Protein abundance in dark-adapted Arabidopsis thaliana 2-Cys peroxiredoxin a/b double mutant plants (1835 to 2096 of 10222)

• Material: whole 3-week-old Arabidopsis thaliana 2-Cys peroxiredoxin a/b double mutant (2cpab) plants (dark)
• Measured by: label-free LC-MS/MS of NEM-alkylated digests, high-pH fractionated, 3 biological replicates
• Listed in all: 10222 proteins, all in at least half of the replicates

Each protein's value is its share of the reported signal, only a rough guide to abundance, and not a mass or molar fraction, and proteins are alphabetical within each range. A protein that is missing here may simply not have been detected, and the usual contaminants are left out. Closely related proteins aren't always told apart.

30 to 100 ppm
• AAE7 (Acetate/butyrate--CoA ligase AAE7, peroxisomal)
• AAO3 (Abscisic aldehyde oxidase 3)
• ABCB2 (ABC transporter B family member 2)
• ABCG30 (Pleiotropic drug resistance 2)
• ACO1 (Aconitate hydratase 1)
• AER (NADPH-dependent oxidoreductase 2-alkenal reductase)
• AGAL3 (Alpha-galactosidase 3)
• AGD5 (ADP-ribosylation factor GTPase-activating protein AGD5)
• AGD8 (Probable ADP-ribosylation factor GTPase-activating protein AGD8)
• AHASS1 (Acetolactate synthase small subunit 1, chloroplastic)
• ALDH6B2 (Methylmalonate-semialdehyde dehydrogenase [acylating], mitochondrial)
• AMI1 (Amidase 1)
• APG3 (Peptide chain release factor APG3, chloroplastic)
• ASN2 (Asparagine synthetase [glutamine-hydrolyzing] 2)
• AT1G04420 (NAD(P)-linked oxidoreductase superfamily protein)
• At1g11480 (At1g11480/T23J18_15)
• AT1G14710 (Hydroxyproline-rich glycoprotein family protein)
• At1g16760 (Kinase with adenine nucleotide alpha hydrolases-like domain-containing protein)
• At1g20760 (Calcium-binding EF hand family protein)
• At1g29530 (At1g29530)
• At1g30570 (Probable receptor-like protein kinase At1g30570)
• At1g32160 (At1g32160/F3C3_6)
• At1g36730 (Probable eukaryotic translation initiation factor 5-1)
• At1g43560 (Thioredoxin Y2, chloroplastic)
• At1g54220 (Dihydrolipoyllysine-residue acetyltransferase component 3 of pyruvate dehydrogenase complex, mitochondrial)
• At1g57770 (FAD/NAD(P)-binding oxidoreductase family protein)
• At1g63210 (Transcription elongation factor SPT6-like)
• AT1G66070 (Eukaryotic translation initiation factor 3 subunit J)
• At1g77550 (At1g77550)
• At1g78140 (Uncharacterized methyltransferase At1g78140, chloroplastic)
• At2g02050 (NADH dehydrogenase [ubiquinone] 1 beta subcomplex subunit 7)
• At2g03980 (GDSL esterase/lipase At2g03980)
• At2g20280 (Zinc finger CCCH domain-containing protein 21)
• At2g20490 (H/ACA ribonucleoprotein complex subunit 3-like protein)
• At2g21160 (Translocon-associated protein subunit alpha)
• At2g21480 (Probable receptor-like protein kinase At2g21480)
• At2g34310 (PEST proteolytic signal-containing nuclear protein)
• At2g36885 (Translation initiation factor)
• At2g39670 (At2g39670/F17A14.4)
• At2g42690 (Phospholipase A1-IIdelta)
• AT2G45060 (Alanine-tRNA ligase)
• At3g04600 (Tryptophan--tRNA ligase, cytoplasmic)
• AT3G07660 (Flocculation protein (DUF1296))
• At3g08610 (NADH dehydrogenase [ubiquinone] 1 alpha subcomplex subunit 1)
• At3g15020 (Malate dehydrogenase 2, mitochondrial)
• At3g20370 (TRAF-like family protein)
• At3g26380 (Alpha-galactosidase)
• At3g27180 (At3g27180)
• At3g28040 (Probably inactive leucine-rich repeat receptor-like protein kinase At3g28040)
• At3g28270 (UPF0496 protein At3g28270)
• At3g32930 (6,7-dimethyl-8-ribityllumazine synthase)
• At3g47910 (Ubiquitin carboxyl-terminal hydrolase-related protein)
• At3g51660/T18N14_40 (LS1-like protein)
• At3g57890 (TBCC domain-containing protein 1)
• At3g58140 (Phenylalanine--tRNA ligase, chloroplastic/mitochondrial)
• At3g59020 (Importin beta-like SAD2 homolog)
• At4g12640 (RNA recognition motif (RRM)-containing protein)
• At4g13720 (Inosine triphosphate pyrophosphatase)
• At4g18465 (Probable pre-mRNA-splicing factor ATP-dependent RNA helicase DEAH9)
• At4g19880 (Glutathione S-transferase family protein)
• At4g20830 (Berberine bridge enzyme-like 19)
• At4g24330 (At4g24330)
• At4g25900 (glucose-6-phosphate 1-epimerase)
• At4g26910 (Dihydrolipoyllysine-residue succinyltransferase component of 2-oxoglutarate dehydrogenase complex 2, mitochondrial)
• At4g28300 (Formin-like protein (DUF1421))
• At4g29270 (Acid phosphatase-like protein)
• At4g30620 (Nucleoid-associated protein At4g30620, chloroplastic)
• At4g39150 (AT4g39150/T22F8_50)
• At4g39860 (Hematological/neurological-like protein)
• At5g02050 (At5g02050)
• At5g02740 (At5g02740)
• At5g02830 (Pentatricopeptide repeat-containing protein At5g02830, chloroplastic)
• At5g09620 (Octicosapeptide/Phox/Bem1p family protein)
• At5g10160 (3-hydroxyacyl-[acyl-carrier-protein] dehydratase)
• At5g12410 (At5g12410)
• At5g14170 (SWI/SNF complex component SNF12 homolog)
• At5g14590 (Isocitrate dehydrogenase [NADP], chloroplastic/mitochondrial)
• At5g17530 (phosphoglucomutase (alpha-D-glucose-1,6-bisphosphate-dependent))
• At5g19630/T29J13_50 (Alpha/beta-Hydrolases superfamily protein)
• At5g20130 (Sulfate adenylyltransferase subunit)
• At5g22880 (Histone H2B.10)
• At5g43745 (Putative ion channel POLLUX-like 2)
• At5g44400 (Berberine bridge enzyme-like 26)
• At5g45950 (GDSL esterase/lipase At5g45950)
• At5g49210 (AT5g49210/K21P3_8)
• At5g53850 (Probable bifunctional methylthioribulose-1-phosphate dehydratase/enolase-phosphatase E1)
• At5g56260 (Putative 4-hydroxy-4-methyl-2-oxoglutarate aldolase 3)
• At5g59910 (Histone H2B.11)
• At5g65840 (Thioredoxin superfamily protein)
• ATATH8 (Protein kinase superfamily protein)
• AVA-P2 (V-type proton ATPase proteolipid subunit)
• AXS2 (UDP-D-apiose/UDP-D-xylose synthase 2)
• BGAL6 (Beta-galactosidase 6)
• BIP1 (Heat shock 70 kDa protein BIP1)
• CGS1 (Cystathionine gamma-synthase 1, chloroplastic)
• CHL (Chloroplastic lipocalin)
• CHR5 (Protein CHROMATIN REMODELING 5)
• CHUP1 (Hydroxyproline-rich glycoprotein family protein)
• CID11 (CTC-interacting domain 11)
• CID4 (CTC-interacting domain 4)
• CML50 (Probable calcium-binding protein CML50)
• CSE (Caffeoylshikimate esterase)
• CSP3 (Cold shock domain-containing protein 3)
• CYCT1-5 (Cyclin-T1-5)
• CYOP (Probable cytosolic oligopeptidase A)
• CYP28 (Peptidyl-prolyl cis-trans isomerase CYP28, chloroplastic)
• CYP73A5 (Trans-cinnamate 4-monooxygenase)
• CYP84A1 (Cytochrome P450 84A1)
• DAPB1 (4-hydroxy-tetrahydrodipicolinate reductase 1, chloroplastic)
• DDI1 (Ubiquitin family protein)
• DIT1 (Dicarboxylate transporter 1)
• DRP1C (Phragmoplastin DRP1C)
• DUF3 (DUF724 domain-containing protein 3)
• EFTS (Elongation factor Ts, mitochondrial)
• EIF6-2 (Eukaryotic translation initiation factor 6-2)
• EMB1467 (AT5G37510 protein)
• ERDJ3B (DnaJ protein ERDJ3B)
• F22G10.1 (K+-H+ exchange-like protein)
• F3H (Naringenin,2-oxoglutarate 3-dioxygenase)
• FAX2 (Protein FATTY ACID EXPORT 2, chloroplastic)
• FES1 (Protein FRIGIDA-ESSENTIAL 1)
• FOLD2 (Bifunctional protein FolD 2)
• FPP3 (Filament-like plant protein 3)
• FSD3 (Superoxide dismutase [Fe] 3, chloroplastic)
• FTSH1 (ATP-dependent zinc metalloprotease FTSH 1, chloroplastic)
• FTSZ2-1 (Cell division protein FtsZ homolog 2-1, chloroplastic)
• GATA (Glutamyl-tRNA(Gln) amidotransferase subunit A, chloroplastic/mitochondrial)
• GAUT1 (Polygalacturonate 4-alpha-galacturonosyltransferase)
• GBSS1 (Granule-bound starch synthase 1, chloroplastic/amyloplastic)
• GDI2 (Guanosine nucleotide diphosphate dissociation inhibitor 2)
• GLTP1 (Glycolipid transfer protein 1)
• GPP2 ((DL)-glycerol-3-phosphatase 2)
• GSH2 (Glutathione synthetase, chloroplastic)
• GSTZ1 (Glutathione S-transferase Z1)
• GWD1 (Alpha-glucan water dikinase 1, chloroplastic)
• HAT (Zinc finger BED domain-containing protein DAYSLEEPER)
• HBP5 (SOUL heme-binding family protein)
• HIR2 (Hypersensitive-induced response protein 2)
• HISN8 (Histidinol dehydrogenase, chloroplastic)
• HLP (Large ribosomal subunit protein uL14mz)
• HMGS (Hydroxymethylglutaryl-CoA synthase)
• HON5 (At1g48620)
• HSP90-2 (Heat shock protein 90-2)
• HSP90-6 (Heat shock protein 90-6, mitochondrial)
• IBI1 (Aspartate--tRNA ligase 2, cytoplasmic)
• IF3-4 (Translation initiation factor IF3-4, chloroplastic)
• IPK2a (Inositol polyphosphate multikinase alpha)
• IPMS1 (2-isopropylmalate synthase 1, chloroplastic)
• ISTL1 (F23M19.10)
• JAL33 (Jacalin-related lectin 33)
• KDSA1 (2-dehydro-3-deoxyphosphooctonate aldolase 1)
• KING1 (SNF1-related protein kinase regulatory subunit gamma-1)
• KTI5 (Kunitz trypsin inhibitor 5)
• LACS4 (Long chain acyl-CoA synthetase 4)
• LETM2 (Mitochondrial proton/calcium exchanger protein)
• LGALDH (L-galactose dehydrogenase)
• LOG8 (Cytokinin riboside 5'-monophosphate phosphoribohydrolase LOG8)
• LPD2 (Dihydrolipoyl dehydrogenase 2, mitochondrial)
• LRS1 (AT3g05090/T12H1_5)
• LTA3 (Dihydrolipoamide acetyltransferase component of pyruvate dehydrogenase complex)
• MDAR3 (Monodehydroascorbate reductase)
• MED24.18 (Thioredoxin family protein)
• MIK2 (MDIS1-interacting receptor like kinase 2)
• MNF13.1 (RNA-binding (RRM/RBD/RNP motifs) family protein)
• MRPL11 (Large ribosomal subunit protein uL11m)
• MSJ1.24 (CHCH domain protein)
• MTHFR2 (Methylenetetrahydrofolate reductase (NADH) 2)
• MTN1 (5'-methylthioadenosine nucleosidase)
• MUB3.19 (Ribosomal protein L18e/L15 superfamily protein)
• MURE (UDP-N-acetylmuramoyl-L-alanyl-D-glutamate--2,6-diaminopimelate ligase MurE homolog, chloroplastic)
• ndhH (NAD(P)H-quinone oxidoreductase subunit H, chloroplastic)
• NDHV (DUF2996 family protein)
• NIA2 (Nitrate reductase [NADH] 2)
• NIFU2 (NifU-like protein 2, chloroplastic)
• NIFU4 (NifU-like protein 4, mitochondrial)
• NIG (At4g13350)
• NMT2 (Phosphoethanolamine N-methyltransferase 2)
• NOF1 (Protein NUCLEOLAR FACTOR 1)
• NSP3 (Thiohydroximate-O-sulfate sulfur/sulfate-lyase (nitrile-forming) NSP3)
• NUA (Nuclear-pore anchor)
• NUP50B (Nuclear pore complex protein NUP50B)
• OPR1 (12-oxophytodienoate reductase 1)
• OVA2 (isoleucine--tRNA ligase)
• PAD2 (Proteasome subunit alpha type-7-B)
• PAE11 (Pectin acetylesterase 11)
• PAO (Pheophorbide a oxygenase, chloroplastic)
• PAP12 (Probable plastid-lipid-associated protein 12, chloroplastic)
• PBB1 (Proteasome subunit beta type-7-A)
• PCK1 (Phosphoenolpyruvate carboxykinase (ATP) 1)
• PCS1 (Glutathione gamma-glutamylcysteinyltransferase 1)
• PDIL2-3 (Protein disulfide-isomerase 2-3)
• PDIL5-3 (Protein disulfide-isomerase 5-3)
• PDS (15-cis-phytoene desaturase, chloroplastic/chromoplastic)
• PGIP1 (Polygalacturonase inhibitor 1)
• PGL3 (6-phosphogluconolactonase 3, chloroplastic)
• PHB6 (Prohibitin-6, mitochondrial)
• PNSL4 (Photosynthetic NDH subunit of lumenal location 4, chloroplastic)
• PPA2 (Soluble inorganic pyrophosphatase 2)
• PR2 (glucan endo-1,3-beta-D-glucosidase)
• PRP19B (Pre-mRNA-processing factor 19 homolog 2)
• PTAC3 (Plastid transcriptionally active 3)
• PUB4 (RING-type E3 ubiquitin transferase)
• PVA12 (Vesicle-associated protein 1-2)
• PYR4 (Dihydroorotase, mitochondrial)
• PYRB (Aspartate carbamoyltransferase, chloroplastic)
• RAD52-2 (DNA repair RAD52-like protein 2, chloroplastic)
• RANBP1C (Ran-binding protein 1 homolog c)
• RANGAP2 (RAN GTPase-activating protein 2)
• RBCX2 (Chaperonin-like RbcX protein 2, chloroplastic)
• RD29A (Low-temperature-induced 78 kDa protein)
• REC2 (Protein REDUCED CHLOROPLAST COVERAGE 2)
• RFNR1 (Ferredoxin--NADP reductase, root isozyme 1, chloroplastic)
• RH38 (DEAD-box ATP-dependent RNA helicase 38)
• RIN1 (RuvB-like protein 1)
• ROF1 (peptidylprolyl isomerase)
• RPL31C (Large ribosomal subunit protein eL31x)
• rpl33 (Large ribosomal subunit protein bL33c)
• RPL7A (Large ribosomal subunit protein uL30z)
• RPN7 (26S proteasome non-ATPase regulatory subunit 6 homolog)
• rpoA (DNA-directed RNA polymerase subunit alpha)
• RPS14C (Small ribosomal subunit protein uS11x)
• RPT2 (Root phototropism protein 2)
• RTNLB4 (Reticulon-like protein B4)
• SBT3.13 (Subtilisin-like protease SBT3.13)
• SCL30A (Serine/arginine-rich SC35-like splicing factor SCL30A)
• SCP2 (Sterol carrier protein 2)
• SCPL24 (Serine carboxypeptidase 24)
• SCPL29 (Serine carboxypeptidase-like 29)
• SCPL42 (Serine carboxypeptidase-like 42)
• SE (Serrate RNA effector molecule)
• SEC221 (25.3 kDa vesicle transport protein SEC22-1)
• SEH (soluble epoxide hydrolase)
• SGT1B (Protein SGT1 homolog B)
• SKIP (SNW/SKI-interacting protein)
• SOT17 (Cytosolic sulfotransferase 17)
• SOX (Sulfite oxidase)
• SQD1 (UDP-sulfoquinovose synthase, chloroplastic)
• SS1 (Starch synthase 1, chloroplastic/amyloplastic)
• T20H2.2 (Thioredoxin superfamily protein)
• T32M21_20 (AT5G04420 protein)
• TET8 (Tetraspanin-8)
• THA8 (Protein THYLAKOID ASSEMBLY 8, chloroplastic)
• TIF3D1 (Eukaryotic translation initiation factor 3 subunit D)
• TIM17-2 (Mitochondrial import inner membrane translocase subunit TIM17-2)
• TIR (Toll/interleukin-1 receptor-like protein)
• TOL3 (TOM1-like protein 3)
• TOM20-3 (Mitochondrial import receptor subunit TOM20-3)
• TOM40-1 (Mitochondrial import receptor subunit TOM40-1)
• TPR2 (Topless-related protein 2)
• TPX2 (Protein TPX2)
• U2B'' (U2 small nuclear ribonucleoprotein B'')
• UBC36 (Ubiquitin-conjugating enzyme E2 36)
• UGT75D1 (UDP-glycosyltransferase 75D1)
• UXS1 (UDP-glucuronate decarboxylase)
• UXS2 (UDP-glucuronic acid decarboxylase 2)
• VAC1 (ARM repeat superfamily protein)
• VPS33 (Vacuolar protein-sorting-associated protein 33 homolog)
• VRN5 (Fibronectin type III domain-containing protein)
• VTC4 (Inositol-phosphate phosphatase)
• WDL4 (Protein WVD2-like 4)
• WDL5 (Protein WVD2-like 5)
• ycf4 (Photosystem I assembly protein Ycf4)